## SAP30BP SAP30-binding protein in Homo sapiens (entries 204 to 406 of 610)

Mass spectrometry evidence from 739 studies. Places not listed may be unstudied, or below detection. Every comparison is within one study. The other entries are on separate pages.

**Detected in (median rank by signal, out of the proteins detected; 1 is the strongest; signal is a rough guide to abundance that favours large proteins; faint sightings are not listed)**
SUP-T1 cells — rank 1800 of 2700 (2 studies, 1500 to 2100)
cardiac endothelial cells — rank 3200 of 8400 (1 study)
urothelial cells (Homo sapiens with BK polyomavirus) — rank 3000 of 7500 (1 study)
melanoma cells — rank 3000 of 7400 (1 study)
dermal fibroblasts — rank 2700 of 5800 (3 studies, 2500 to 3200)
HEK293A cells — rank 2300 of 4400 (1 study)
SCC61 cells — rank 2000 of 3300 (1 study)
chronic lymphocytic leukemia cells — rank 2200 of 4000 (2 studies, 1800 to 2600)
A375R cells — rank 2600 of 5600 (1 study)
MEL202 R625G-DEG cells — rank 3100 of 7900 (1 study)
KARPAS-45 cells — rank 2000 of 3400 (1 study)
ALL-SIL cells — rank 2000 of 3300 (1 study)
GAMG cells — rank 3000 of 7400 (1 study)
BT-549 cells — rank 3000 of 7000 (3 studies, 2300 to 4400)
colon organoids — rank 3100 of 7500 (1 study)
HGEK-16 gingival keratinocytes (Homo sapiens with Aggregatibacter aphrophilus with Aggregatibacter actinomycetemcomitans) — rank 2000 of 3300 (1 study)
epidermis — rank 1800 of 2600 (1 study)
SUM159PT cells — rank 2800 of 6000 (4 studies, 2100 to 3600)
NT2-D1 cells — rank 2500 of 4800 (1 study)
Flp-In 293 cells — rank 3100 of 7700 (1 study)
brain microvascular endothelial cells — rank 2500 of 5100 (4 studies, 2400 to 3200)
gastric cancer cell lines — rank 3100 of 7500 (1 study)
PEO1 cells — rank 2800 of 6300 (1 study)
A549 cells (Homo sapiens with Influenza A virus) — rank 3300 of 8600 (3 studies, 1900 to 3400)
NCI-H1568 cells — rank 3000 of 7200 (1 study)
mature monocyte-derived dendritic cells — rank 2200 of 3800 (1 study)
H460 cells — rank 2900 of 6500 (1 study)
liver endothelial cells — rank 3300 of 8400 (1 study)
DKFZ-BT40 cells — rank 2700 of 5600 (1 study)
urothelial cells — rank 3100 of 7500 (1 study)
A1847 cells — rank 2400 of 4400 (1 study)
PeTa cells — rank 2200 of 3700 (1 study)
A549-ACE2 cells — rank 2600 of 5100 (3 studies, 2400 to 3000)
LOUCY cells — rank 2200 of 3600 (1 study)
CD8+ CAR-T cells — rank 2900 of 6400 (1 study)
MD55A3 cells — rank 3200 of 7700 (1 study)
A549 cells (Homo sapiens with Severe acute respiratory syndrome coronavirus 2) — rank 2800 of 6000 (2 studies, 2500 to 3200)
HGEK-16 gingival keratinocytes (Homo sapiens with Aggregatibacter aphrophilus) — rank 2100 of 3300 (1 study)
HLE-B3 cells — rank 2500 of 4600 (1 study)
Caki-1 cells — rank 2100 of 3400 (1 study)
KM12L4a cells — rank 2800 of 5600 (1 study)
MKL-1 cells (Homo sapiens with Merkel cell polyomavirus) — rank 2300 of 3900 (1 study)
OCI-Ly1 cells — rank 3300 of 7900 (1 study)
UM-UC-3 cells — rank 2600 of 5200 (1 study)
memory T cells — rank 2700 of 5500 (1 study)
endometrium — rank 2300 of 4000 (1 study)
iPSC-derived astrocytes (Homo sapiens with JC polyomavirus) — rank 3200 of 7600 (1 study)
AML blasts — rank 2800 of 5800 (2 studies, 2700 to 2900)
HPB-ALL cells — rank 2100 of 3200 (1 study)
acute myeloid leukemia cells — rank 2400 of 4300 (1 study)
HMy2.C1R cells — rank 3300 of 7700 (1 study)
ES-2 cells — rank 2600 of 4800 (1 study)
intermediate monocytes — rank 2400 of 4100 (1 study)
KBM-7 cells — rank 3200 of 7500 (1 study)
BE(2)-C cells — rank 3200 of 7400 (1 study)
Panc-1 cells — rank 2900 of 6200 (6 studies, 1000 to 3800)
ovarian clear cell carcinoma cells — rank 2900 of 6100 (1 study)
N/TERT-1 keratinocytes — rank 3100 of 6900 (1 study)
ACHN cells — rank 2200 of 3400 (1 study)
HT-1080 cells — rank 2600 of 5000 (5 studies, 2100 to 2900)
breast — rank 2900 of 5900 (1 study)
iPSC-derived neurons — rank 3100 of 6900 (5 studies, 1900 to 4500)
cancer cell lines — rank 3100 of 6900 (2 studies, 2300 to 4000)
tumor pericytes — rank 2800 of 5600 (1 study)
SET-2 cells — rank 2900 of 5900 (1 study)
HGEK-16 gingival keratinocytes (Homo sapiens with Aggregatibacter actinomycetemcomitans) — rank 2200 of 3300 (1 study)
iPSC-derived podocytes — rank 2200 of 3400 (1 study)
MDA-MB-468 cells — rank 3100 of 6700 (3 studies, 2600 to 3400)
WaGa cells (Homo sapiens with Merkel cell polyomavirus) — rank 2400 of 4200 (1 study)
blood outgrowth endothelial cells — rank 3400 of 8300 (1 study)
CD34+ bone marrow cells — rank 2400 of 4100 (1 study)
UT-7 cells — rank 2900 of 5900 (1 study)
AC16 cells (Homo sapiens with Severe acute respiratory syndrome coronavirus 2) — rank 2500 of 4400 (1 study)
MCF10A cells — rank 3200 of 7200 (5 studies, 2900 to 3800)
umbilical vein endothelial cells — rank 2900 of 5900 (3 studies, 2700 to 3200)
LS1034 cells — rank 3400 of 7900 (1 study)
HT-29 cells — rank 3300 of 7500 (5 studies, 2100 to 3800)
LNCaP AI cells — rank 3100 of 6700 (1 study)
A549-hACE2 cells (Homo sapiens with Severe acute respiratory syndrome coronavirus 2) — rank 3100 of 6700 (1 study)
HPAF-II cells — rank 2700 of 4900 (1 study)
CCRF-CEM cells — rank 2300 of 3600 (1 study)
SW1990 cells — rank 3200 of 7000 (1 study)
A431/CCKBR cells — rank 2300 of 3500 (1 study)
liver sinusoidal endothelial cells — rank 3200 of 6800 (1 study)
HMEC-1 cells — rank 2200 of 3300 (1 study)
pericytes — rank 3100 of 6500 (1 study)
H4 neuroglioma cells — rank 2300 of 3500 (1 study)
PSN1 cells — rank 3600 of 8900 (1 study)
C-28/I2 cells — rank 2400 of 3800 (1 study)
T47D cells — rank 2900 of 5700 (4 studies, 2000 to 3700)
D283 Med cells — rank 3800 of 9600 (1 study)
OVSAHO cells — rank 2700 of 5000 (1 study)
OE33 cells — rank 2900 of 5500 (1 study)
lung adenocarcinoma cells — rank 3300 of 7100 (2 studies, 2700 to 3800)
pancreatic islets — rank 3200 of 6900 (1 study)
P12-ICHIKAWA cells — rank 2200 of 3300 (1 study)
MM6 cells — rank 3000 of 5900 (1 study)
CD4+ CAR-T cells — rank 2800 of 5100 (1 study)
SK-OV-3 cells — rank 2700 of 4800 (3 studies, 1600 to 3200)
MOLM-13 cells — rank 3400 of 7600 (2 studies, 2900 to 4000)
MDA-MB-231-LM2 cells — rank 2900 of 5600 (1 study)
mature monocyte-derived dendritic cells (Homo sapiens with human herpesvirus 2) — rank 2400 of 3800 (1 study)
A549-hACE2 cells — rank 3200 of 6700 (1 study)
glioblastoma cells — rank 3700 of 8700 (2 studies, 3600 to 3700)
iPSC-derived cardiac cells — rank 3300 of 6800 (1 study)
HPNE cells — rank 2800 of 4900 (1 study)
PLB-985 cells — rank 3000 of 5900 (1 study)
PEER cells — rank 2300 of 3400 (1 study)
Mono-Mac-6 cells — rank 3100 of 6000 (1 study)
22Rv1 cells — rank 3100 of 6000 (5 studies, 2600 to 3800)
HL-60 cells — rank 3000 of 5500 (2 studies, 1900 to 4000)
foreskin fibroblasts — rank 3400 of 7200 (1 study)
CaOV3 cells — rank 2800 of 5000 (1 study)
monocyte-derived mature dendritic cells — rank 2500 of 3900 (1 study)
H9 embryonic stem cells — rank 2700 of 4600 (1 study)
mature monocyte-derived dendritic cells (Homo sapiens with human herpesvirus 1) — rank 2500 of 3800 (1 study)
HFFF-TERT fibroblasts (Homo sapiens with Human betaherpesvirus 5) — rank 3300 of 7000 (2 studies, 3300 to 3400)
NCI-H1975 cells — rank 3600 of 7900 (1 study)
MCF7 and T47D cells — rank 3500 of 7400 (1 study)
cholangiocytes — rank 3500 of 7500 (1 study)
myotubes — rank 2800 of 4800 (1 study)
SEM cells — rank 3600 of 8100 (1 study)
hTERT RPE-1 cells — rank 3600 of 7800 (2 studies, 3400 to 3700)
MOLT-16 cells — rank 2300 of 3400 (1 study)
K029A cells — rank 3300 of 6600 (1 study)
cultured breast cell line — rank 3400 of 6900 (1 study)
HEL92.1.7 cells — rank 3100 of 5800 (1 study)
LM2 cells — rank 3500 of 7400 (1 study)
colorectal cancer organoids — rank 3200 of 6200 (1 study)
H441 cells — rank 3600 of 7600 (3 studies, 2000 to 3700)
jejunal enteroids — rank 3400 of 6700 (1 study)
NB4 cells — rank 2900 of 4900 (2 studies, 2600 to 3100)
A549-ACE2 cells (Homo sapiens with Severe acute respiratory syndrome-related coronavirus) — rank 2800 of 4800 (1 study)
osteoblasts — rank 3500 of 7100 (1 study)
mammary xenograft tumor (Homo sapiens with Mus musculus) — rank 3700 of 8100 (1 study)
SIG-M5 cells — rank 3100 of 5800 (1 study)
HUVEC-CS cells — rank 3200 of 5900 (1 study)
THP-1 cells (Homo sapiens with Semliki Forest virus) — rank 2900 of 4900 (1 study)
NB1 cells — rank 3800 of 8300 (2 studies, 3500 to 4100)
patient-derived glioblastoma cells — rank 2600 of 4100 (1 study)
PL-21 cells — rank 3100 of 5700 (1 study)
lentoid bodies — rank 3900 of 8700 (1 study)
monocyte-derived mature dendritic cells (Homo sapiens with Human alphaherpesvirus 2) — rank 2600 of 3900 (1 study)
KG-1 cells — rank 3200 of 6000 (1 study)
Huh7 xenograft tumor (Homo sapiens with Mus musculus) — rank 2800 of 4400 (1 study)
MEG-01 cells — rank 3600 of 7300 (2 studies, 3000 to 4200)
peripheral blood mononuclear cells — rank 3300 of 6100 (4 studies, 2300 to 4300)
HEL cells — rank 3100 of 5500 (1 study)
lung — rank 4000 of 8800 (3 studies, 2400 to 4700)
A549-ACE2 cells (Homo sapiens with Severe acute respiratory syndrome coronavirus 2) — rank 3000 of 5200 (3 studies, 2300 to 3200)
TT cells — rank 3800 of 8100 (1 study)
metastatic pancreatic ductal adenocarcinoma tumor — rank 3500 of 7000 (1 study)
iPSC-derived midbrain dopaminergic neurons — rank 3500 of 6800 (2 studies, 2600 to 4400)
monocyte-derived mature dendritic cells (Homo sapiens with Human alphaherpesvirus 1) — rank 2700 of 3900 (1 study)
NBL-S cells — rank 2700 of 3900 (1 study)
exocrine pancreas — rank 3300 of 5800 (2 studies, 3200 to 3300)
SaOS-2 cells — rank 3600 of 7000 (1 study)
RS4;11 cells — rank 3300 of 5800 (1 study)
OCI-AML2 cells — rank 3100 of 5200 (2 studies, 2700 to 3600)
DAOY cells — rank 3300 of 5900 (2 studies, 3000 to 3600)
granulosa cells — rank 3300 of 5700 (1 study)
OCI-AML5 cells — rank 3300 of 5900 (1 study)
fibroblasts (Homo sapiens with human cytomegalovirus) — rank 3500 of 6600 (1 study)
BT40 cells — rank 2900 of 4600 (1 study)
skin tumor — rank 3500 of 6500 (1 study)
JJN-3 cells — rank 4000 of 8400 (1 study)
tumor — rank 3400 of 6200 (1 study)
HFFF2 cells (Homo sapiens with Human betaherpesvirus 5) — rank 3600 of 6800 (1 study)
LM3 cells — rank 3200 of 5300 (1 study)
AsPC-1 cells — rank 3600 of 6700 (1 study)
induced neurons — rank 3600 of 6700 (4 studies, 2000 to 5700)
EOL-1 cells — rank 3400 of 5900 (1 study)
Ishikawa cells — rank 3600 of 6800 (1 study)
jejunal enterocytes — rank 3500 of 6200 (1 study)
HEK293T cells (Homo sapiens with Severe acute respiratory syndrome coronavirus 2) — rank 3200 of 5200 (1 study)
MOLT-4 cells — rank 3300 of 5600 (2 studies, 3200 to 3400)
astrocytes (Homo sapiens with Human immunodeficiency virus 1 with Severe acute respiratory syndrome coronavirus 2) — rank 3300 of 5600 (1 study)
BJ-5ta cells — rank 3500 of 6400 (1 study)
ARPE-19 cells — rank 3600 of 6600 (2 studies, 3300 to 3800)
SD-1 cells — rank 3300 of 5700 (1 study)
HFFF-TERT fibroblasts — rank 3700 of 6900 (2 studies, 2600 to 4700)
RPE1 cells — rank 3200 of 5100 (2 studies, 2900 to 3400)
COR-L24 cells — rank 4100 of 8500 (1 study)
testis — rank 3400 of 5700 (1 study)
HBEC3-KT cells — rank 3000 of 4600 (1 study)
KURAMOCHI cells — rank 3200 of 5100 (1 study)
dentate gyrus — rank 3100 of 4900 (1 study)
HFFF-TERT fibroblasts (Homo sapiens with Vaccinia virus) — rank 3700 of 6900 (2 studies, 2700 to 4800)
1BR3-hTERT cells — rank 3900 of 7400 (1 study)
BT-20 cells — rank 4100 of 8100 (1 study)
ovarian tumor — rank 3900 of 7300 (3 studies, 3000 to 4400)
fibroblasts (Homo sapiens with Human betaherpesvirus 5) — rank 3700 of 6900 (1 study)
ML-2 cells — rank 3400 of 5800 (1 study)
jejunal mucosa — rank 3600 of 6400 (1 study)
skin fibroblasts — rank 3200 of 5100 (4 studies, 3000 to 4500)
ovarian carcinoma — rank 3000 of 4400 (1 study)
cancer-associated fibroblasts — rank 3700 of 6700 (2 studies, 3300 to 4200)
differentiated neural progenitor cells — rank 3500 of 5900 (1 study)
enteroids — rank 3600 of 6300 (1 study)
QBI-293 cells — rank 3800 of 7000 (1 study)
liver metastasis — rank 3900 of 7000 (1 study)
ME-1 cells — rank 3500 of 5800 (1 study)
Panc 10.05 cells — rank 3400 of 5500 (1 study)